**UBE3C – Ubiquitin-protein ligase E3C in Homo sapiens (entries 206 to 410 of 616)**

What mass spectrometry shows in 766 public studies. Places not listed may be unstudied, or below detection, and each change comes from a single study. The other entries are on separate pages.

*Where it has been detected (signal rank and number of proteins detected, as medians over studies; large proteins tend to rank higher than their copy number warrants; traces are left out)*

- EA.hy926 cells	#2800 of 7900 (2 studies, 2700 to 2900)
- cardiac fibroblasts	#1600 of 2400 (1 study)
- A549 cells (Homo sapiens with Influenza A virus)	#2700 of 7100 (4 studies, 1800 to 3200)
- pancreatic stroma	#2300 of 5300 (1 study)
- SGBS preadipocytes	#1600 of 2600 (1 study)
- HFF-1 cells	#2400 of 5400 (3 studies, 2300 to 2800)
- cancer cell lines	#2600 of 6600 (1 study)
- bronchial epithelial cells (Homo sapiens with Severe acute respiratory syndrome coronavirus 2)	#2400 of 5400 (1 study)
- dental pulp stem cells	#2200 of 4400 (1 study)
- iPSC-derived retinal pigment epithelium	#2800 of 7600 (1 study)
- MEG-01 cells	#2800 of 7300 (2 studies, 2400 to 3100)
- Huh1 cells	#2500 of 5900 (2 studies, 1400 to 3700)
- OKF6/TERT1 cells	#2100 of 4100 (1 study)
- vertebra bone marrow	#2400 of 5400 (1 study)
- left ventricle	#2700 of 6700 (2 studies, 2700 to 2800)
- Ewing sarcoma xenograft tumors (Homo sapiens with Mus musculus)	#2500 of 5600 (1 study)
- HFF-1 cells (Homo sapiens with Monkeypox virus)	#1800 of 3000 (1 study)
- MV4-11 cells	#2700 of 6700 (5 studies, 2500 to 3600)
- 293T cells (Homo sapiens with Severe acute respiratory syndrome coronavirus 2)	#2900 of 7600 (1 study)
- pericytes	#2700 of 6500 (1 study)
- colon organoids	#2500 of 5400 (2 studies, 1700 to 3200)
- SW620 cells	#2800 of 6800 (3 studies, 2500 to 3200)
- Huh7 cells	#2900 of 7500 (8 studies, middle half 2500 to 3500)
- liver metastasis	#2800 of 7000 (1 study)
- 293T cells	#2900 of 7600 (1 study)
- KM12SM cells	#2800 of 6700 (1 study)
- adipocytes	#2100 of 3700 (2 studies, 2000 to 2100)
- myocardium	#2600 of 6000 (1 study)
- pancreatic islets	#2600 of 5800 (2 studies, 2400 to 2800)
- skin-derived mast cells	#2200 of 4100 (1 study)
- BE(2)-C cells	#2500 of 5400 (2 studies, 1600 to 3400)
- umbilical vein endothelial cells	#2600 of 5900 (3 studies, 1500 to 3200)
- MM.1S cells	#2600 of 5900 (7 studies, 1100 to 3300)
- MDA-MB-468 cells	#2800 of 6700 (3 studies, 1400 to 3100)
- HEK293 cells	#2900 of 7100 (32 studies, middle half 2100 to 3100)
- jejunal enteroids	#2800 of 6700 (1 study)
- SNU-423 cells	#2800 of 6600 (1 study)
- cardiac organoids	#2800 of 6600 (1 study)
- T-REx-293 cells	#2900 of 7100 (2 studies, 2100 to 3600)
- U937 cells	#2600 of 5800 (5 studies, 1200 to 2800)
- Caco-2 cells (Homo sapiens with Severe acute respiratory syndrome coronavirus 2)	#2700 of 6300 (2 studies, 2200 to 3200)
- Tig120 fibroblasts	#2000 of 3500 (1 study)
- OCI-AML2 cells	#2700 of 6100 (1 study)
- endothelial colony forming cells	#3100 of 8300 (1 study)
- COR-L24 cells	#3200 of 8500 (1 study)
- ARPE-19 cells	#2800 of 6600 (2 studies, 2300 to 3300)
- sperm	#2400 of 5000 (4 studies, 1700 to 3000)
- epithelial cells	#1800 of 2900 (1 study)
- trophectoderm stem cells	#1900 of 3000 (1 study)
- TT cells	#3100 of 8100 (1 study)
- coronary artery smooth muscle cells	#2100 of 3800 (1 study)
- Calu-3 cells (Homo sapiens with Severe acute respiratory syndrome coronavirus 2)	#3000 of 7400 (3 studies, 2500 to 3300)
- Jurkat cells	#2900 of 6800 (11 studies, middle half 2500 to 3600)
- HPNE cells	#2400 of 4900 (1 study)
- trophectoderm-like cells	#3200 of 8600 (1 study)
- olfactory neuroepithelial cells	#1900 of 2900 (1 study)
- BxPC-3 cells	#2000 of 3400 (2 studies)
- fibroblasts	#2900 of 6800 (5 studies, 2100 to 3400)
- Caco-2 cells	#2700 of 6000 (4 studies, 2500 to 3200)
- NIH:OVCAR-3 cells	#2500 of 4900 (1 study)
- brain microvascular endothelial cells	#2400 of 4900 (5 studies, 2100 to 2600)
- diffuse intrinsic pontine glioma cells	#2200 of 3800 (1 study)
- MOLM-13 cells	#2700 of 5800 (3 studies, 2700 to 2900)
- SW1463 cells	#3300 of 8600 (1 study)
- OE33 cells	#2600 of 5500 (1 study)
- DAOY cells	#2700 of 5900 (2 studies, 1900 to 3500)
- KBM-7 cells	#3100 of 7500 (1 study)
- ACHN cells	#2100 of 3400 (1 study)
- AsPC-1 cells	#2600 of 5300 (2 studies, 2500 to 2600)
- exocrine pancreas parenchyma	#2700 of 5900 (1 study)
- mesenchymal stem cells	#2800 of 6300 (3 studies, 2300 to 2800)
- pancreatic tumor	#3200 of 8200 (2 studies, 2400 to 4100)
- Huh7 cells (Homo sapiens with SARS coronavirus)	#2800 of 6500 (1 study)
- EOL-1 cells	#2700 of 5900 (1 study)
- SW480 cells	#3000 of 7400 (6 studies, 2000 to 3500)
- HCT116 cells	#2800 of 6300 (21 studies, middle half 2200 to 3200)
- KM12C cells	#2900 of 6800 (1 study)
- PL-21 cells	#2700 of 5700 (1 study)
- SW1990 cells	#3000 of 7000 (1 study)
- colorectal tumor	#3200 of 8000 (2 studies, 2800 to 3600)
- OV81.2 cells	#3000 of 7200 (1 study)
- skull	#2600 of 5100 (1 study)
- neutrophils	#2000 of 3200 (3 studies, 2000 to 2500)
- ME-1 cells	#2700 of 5800 (1 study)
- KGN cells	#2300 of 4100 (3 studies, 1600 to 2700)
- MCF7-TR cells	#2000 of 3100 (1 study)
- Huh7 cells (Homo sapiens with Severe acute respiratory syndrome coronavirus 2)	#3100 of 7600 (1 study)
- hESC-derived organoids	#3100 of 7200 (1 study)
- colorectal cancer organoids	#2900 of 6300 (2 studies, 2600 to 3100)
- medulloblastoma	#3200 of 7700 (2 studies, 2800 to 3500)
- pancreas	#2900 of 6200 (1 study)
- Hep3B2.1-7 cells	#3000 of 6600 (1 study)
- SK-N-BE(2) cells	#3000 of 6600 (2 studies, 2900 to 3000)
- induced neurons	#3200 of 7600 (3 studies, 2800 to 3500)
- SD-1 cells	#2800 of 5700 (1 study)
- T cells	#2500 of 4800 (4 studies, 2200 to 2700)
- OCI-AML5 cells	#2800 of 5900 (1 study)
- SCaBER cells	#2700 of 5400 (1 study)
- occipital artery	#2400 of 4200 (1 study)
- DLD-1 cells	#3200 of 7800 (4 studies, 2400 to 3600)
- granulosa cells	#2700 of 5200 (2 studies, 2200 to 3100)
- NALM-6 cells	#3300 of 8100 (1 study)
- MM6 cells	#2800 of 5900 (1 study)
- SK-MEL-2 cells	#3000 of 6600 (1 study)
- U1 cells (Homo sapiens with Human immunodeficiency virus 1)	#3000 of 6400 (1 study)
- fibroblasts (Homo sapiens with human cytomegalovirus)	#3000 of 6600 (1 study)
- memory T cells	#2800 of 5500 (1 study)
- HPAF-II cells	#2600 of 4900 (1 study)
- THP-1 cells	#2900 of 6000 (8 studies, middle half 2600 to 3400)
- Capan-2 cells	#2600 of 4900 (1 study)
- OVCAR-3 cells	#3500 of 8700 (2 studies, 2500 to 4500)
- blood neutrophils	#2400 of 4100 (7 studies, 990 to 2800)
- NCI-H1568 cells	#3200 of 7200 (1 study)
- H1792 cells	#2000 of 2900 (1 study)
- TEX cells	#3100 of 6800 (1 study)
- esophagus	#2900 of 5900 (2 studies, 2600 to 3200)
- SIG-M5 cells	#2900 of 5800 (1 study)
- Caki-1 cells	#2200 of 3400 (1 study)
- THP-1 cells (Homo sapiens with Semliki Forest virus)	#2700 of 4900 (1 study)
- A673 cells	#2900 of 5900 (2 studies, 2600 to 3200)
- SUM159PT cells	#2800 of 5600 (5 studies, 1000 to 3800)
- keratinocytes	#2400 of 3900 (4 studies, 2200 to 2700)
- HepG2 cells	#3300 of 7700 (13 studies, middle half 2100 to 4300)
- valve interstitial cells	#3300 of 7600 (1 study)
- SK-MEL-239 cells	#2600 of 4700 (1 study)
- ML-2 cells	#2900 of 5800 (1 study)
- UT-7 cells	#2900 of 5900 (1 study)
- BT40 cells	#2600 of 4600 (1 study)
- PLB-985 cells	#2900 of 5900 (1 study)
- RPE1 cells	#2700 of 5100 (2 studies)
- BT-474 cells	#2900 of 5800 (4 studies, 1200 to 3100)
- brain	#2900 of 5700 (2 studies, 2800 to 3000)
- Hs 578T cells	#2900 of 5600 (2 studies, 2400 to 3400)
- vertebra	#2900 of 5700 (1 study)
- kidney	#2800 of 5400 (2 studies, 2700 to 3000)
- cortical organoids	#3000 of 6100 (1 study)
- Flp-In 293 cells	#3400 of 7700 (1 study)
- Mono-Mac-6 cells	#3000 of 6000 (1 study)
- SK-N-BE(2) cells (Homo sapiens with Human alphaherpesvirus 3)	#2900 of 5600 (1 study)
- HEL92.1.7 cells	#3000 of 5800 (1 study)
- SU.86.86 cells	#3400 of 7900 (1 study)
- cerebellum	#2200 of 3300 (3 studies, 2000 to 2400)
- Panc-1 cells	#3100 of 6600 (5 studies, 2000 to 3600)
- MKL-1 cells (Homo sapiens with Merkel cell polyomavirus)	#2400 of 3900 (1 study)
- SK-OV-3 cells	#2700 of 4900 (1 study)
- Panc 10.05 cells	#2900 of 5500 (1 study)
- CD4+CCR6+ T cells	#2800 of 5000 (1 study)
- pelvis	#2900 of 5400 (1 study)
- SH-SY5Y cells	#3400 of 7500 (11 studies, middle half 2600 to 3700)
- aortic smooth muscle cells	#2900 of 5300 (1 study)
- Calu-3 cells	#3400 of 7400 (2 studies, 3300 to 3500)
- epidermis of skin equivalent	#2400 of 3700 (1 study)
- DU145 cells	#3100 of 6200 (2 studies, 2900 to 3300)
- OPM-2 cells	#3600 of 8100 (1 study)
- KG-1 cells	#3100 of 6000 (1 study)
- HCT-15 cells	#2900 of 5400 (1 study)
- temporal cortex	#2800 of 4800 (2 studies, 2300 to 3200)
- pelvis bone marrow	#3000 of 5500 (1 study)
- LP-1 cells	#3600 of 8100 (1 study)
- HMC3 cells	#3600 of 8100 (2 studies, 2100 to 5200)
- K029A cells	#3300 of 6600 (1 study)
- pericytes (Homo sapiens with Human immunodeficiency virus 1 with Severe acute respiratory syndrome coronavirus 2)	#3300 of 6500 (1 study)
- N/TERT-1 keratinocytes	#3400 of 6900 (1 study)
- AMO-1 cells	#3000 of 5300 (1 study)
- activated CD4+ T cells	#2400 of 3400 (1 study)
- embryonic stem cells	#3700 of 8100 (4 studies, 3200 to 5700)
- colon cancer cells	#3200 of 6100 (1 study)
- dentate gyrus	#2900 of 4900 (1 study)
- JHOC-5 cells	#3400 of 6900 (2 studies, 2700 to 4100)
- macrophages	#2600 of 3900 (1 study)
- KG-1a cells	#3200 of 6000 (1 study)
- 451Lu cells	#2600 of 4000 (1 study)
- SNU-387 cells	#3300 of 6300 (2 studies, 3100 to 3500)
- naive T cells	#3000 of 5400 (1 study)
- JeKo-1 cells	#3100 of 5500 (1 study)
- iPSC-derived neural cells	#3800 of 8300 (1 study)
- skin	#2900 of 5000 (4 studies, 2200 to 3500)
- LPS141 cells	#3400 of 6600 (1 study)
- hippocampus	#2900 of 4800 (3 studies, 2500 to 3000)
- Kasumi-1 cells	#2800 of 4500 (3 studies, 2200 to 2800)
- coronary artery endothelial cells	#2900 of 4800 (1 study)
- intestinal organoid monolayers (Homo sapiens with microbial community)	#3300 of 6300 (1 study)
- kidney cortex	#3300 of 6200 (1 study)
- pheochromocytoma cells	#2500 of 3600 (1 study)
- pericytes (Homo sapiens with Severe acute respiratory syndrome coronavirus 2)	#3400 of 6500 (1 study)
- RS4;11 cells	#3200 of 5800 (1 study)
- BLM cells	#3700 of 7700 (1 study)
- transplanted colon organoids	#2900 of 4700 (1 study)
- colon	#2800 of 4400 (3 studies, 2500 to 3700)
- urinary bladder	#2900 of 4600 (1 study)
- exocrine pancreas	#3500 of 6700 (1 study)
- 2-cell embryo	#3300 of 6100 (1 study)
- liver	#3300 of 6200 (4 studies, 1400 to 4200)
- A549-ACE2 cells (Homo sapiens with Severe acute respiratory syndrome coronavirus 2)	#3200 of 5700 (3 studies, 2800 to 3700)
- PEO1 cells	#3400 of 6300 (1 study)
- DKFZ-BT40 cells	#3200 of 5600 (1 study)
- blastocyst	#3200 of 5800 (1 study)
- THP-1 macrophages	#3100 of 5200 (6 studies, 1700 to 3600)
- urothelial cells	#3700 of 7500 (1 study)
- Ewing sarcoma cells	#3700 of 7300 (1 study)
- breast	#3500 of 6600 (2 studies, 2400 to 4600)
- hepatocytes	#3100 of 5200 (1 study)
- WaGa cells (Homo sapiens with Merkel cell polyomavirus)	#2700 of 4000 (1 study)
- temporal artery	#2800 of 4200 (1 study)
- MelJuSo cells	#3500 of 6700 (1 study)